Title: Phosphoethanolamine for 3 days versus control medium: negative-mode lipids of mouse OT-I CD8+ T cells

OT-I CD8+ T cells from mice were activated with their ovalbumin peptide and expanded in RPMI with IL-2. For the 3 days before harvest, some cultures received phosphoethanolamine (pEtn) at a concentration matching tumour interstitial fluid. pEtn is used to make phosphatidylethanolamine and, in doing so, consumes diacylglycerol, which the study ties to weaker T cell receptor signalling.

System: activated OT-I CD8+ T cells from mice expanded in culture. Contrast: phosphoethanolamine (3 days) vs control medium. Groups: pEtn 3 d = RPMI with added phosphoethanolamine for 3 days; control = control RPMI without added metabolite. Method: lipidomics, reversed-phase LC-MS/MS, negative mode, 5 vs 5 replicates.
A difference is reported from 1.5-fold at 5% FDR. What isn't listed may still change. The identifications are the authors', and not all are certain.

Of 58 compounds compared, 13 were higher and 8 lower in “pEtn 3 d” than in “control”.

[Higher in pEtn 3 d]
PE O-16:1_16:1: 9.4×, 5/5 agree
PE O-16:1_18:2: 7.6×, 5/5 agree
PE O-18:1_18:2: 5.7×, 5/5 agree
PE 18:1_20:1: 5×, 5/5 agree
PE 34:3: 5×, 5/5 agree
PE O-18:1_18:1: 4.7×, 5/5 agree
PE 18:1_22:5: 3.1×, 5/5 agree
PE 18:0_22:4: 3×, 5/5 agree
PE 17:0_18:1: 2.5×, 5/5 agree
PE 18:0_20:3: 2.4×, 5/5 agree
PE 16:0_18:0: 2.1×, 5/5 agree
PE O-18:1_20:1: 1.8×, 5/5 agree
PE O-18:1_20:4: 1.7×, 5/5 agree

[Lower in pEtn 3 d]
PI 18:0_18:0: 3.4×, 5/5 agree
PI 17:0_18:1: 2.5×, 5/5 agree
LPI 18:0: 2.3×, 5/5 agree
GM1 d34:1: 2.2×, 5/5 agree
PI 18:0_18:1: 2×, 5/5 agree
BMP 18:0_20:4: 1.7×, 5/5 agree
PI 18:0_18:2: 1.7×, 5/5 agree
PI 16:0_18:1: 1.6×, 5/5 agree

PE species, both diacyl and ether-linked, rise up to about nine-fold. Several phosphatidylinositols with saturated, monounsaturated or 18:2 chains, lysophosphatidylinositol 18:0 and a GM1 ganglioside fall about 1.6- to 3.4-fold. Phosphatidylinositol is made from phosphatidic acid, which diacylglycerol kinases can form from diacylglycerol, by way of CDP-diacylglycerol.